# PP_3088, ImpA N-terminal domain-containing protein, Pseudomonas putida

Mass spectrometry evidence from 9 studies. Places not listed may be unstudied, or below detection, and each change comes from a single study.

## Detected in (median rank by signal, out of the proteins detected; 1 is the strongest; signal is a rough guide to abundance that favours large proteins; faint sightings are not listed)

cultured cells	rank 880 of 1800 (7 studies, 360 to 1600)

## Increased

engineered Pseudomonas putida KT2440 strain 2162 cells | fleQ deletion vs parent strain | 3.6-fold (n=4)
engineered Pseudomonas putida KT2440 strain grown in M9 minimal medium | p-coumarate added to D-alanine and L-malate vs D-alanine and L-malate alone | 1.8-fold (n=3)
cells of engineered Pseudomonas putida KT2440 strains | evolved strain LSM1 vs parental strain JE3692, both in glucose minimal medium | 2.5-fold (n=4)
cells of engineered Pseudomonas putida KT2440 strains | evolved strain LSM1 vs parental strain JE3692, both in high sugar mixture medium | 14-fold (n=4)
Pseudomonas putida KT2440 engineered strain 2595 | 48 h vs 8 h in deepwell plates | 1.5-fold (n=3)
Pseudomonas putida KT2440 cells in early exponential growth | 30 mM NaF vs no NaF in PP_3125 deletion | 2.4-fold (n=3)
Pseudomonas putida KT2440 cells in early exponential growth | 0.2 mM NaF vs no NaF in crcB deletion | 3-fold (n=3)
Pseudomonas putida KT2440 cells | 50 uM PQQ vs DMSO, start-phase culture | 1.5-fold (n=4)

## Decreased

engineered Pseudomonas putida KT2440 strain 2162 cells | gacA deletion vs parent strain | quantified only in parent 2162 (n=4)
engineered Pseudomonas putida KT2440 strain grown in M9 minimal medium | L-malate added to D-alanine vs D-alanine alone | 1.7-fold (n=3)
genome-reduced Pseudomonas putida KT2440 SEM1.4 cells grown on acetate minimal medium | acetate-evolved clone vs parental strain, both grown in 100 mM acetate | quantified only in Parental (n=4)
genome-reduced Pseudomonas putida KT2440 SEM1.4 cells grown on acetate minimal medium | gacA E197K and fabB L77P double mutant vs parental strain, both grown in 100 mM acetate | 110-fold (n=4)

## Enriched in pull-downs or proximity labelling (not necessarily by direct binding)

Pseudomonas putida KT2440 cells labeled in situ and enriched on streptavidin | PQQ2 probe vs native PQQ | 2.2-fold (n=4)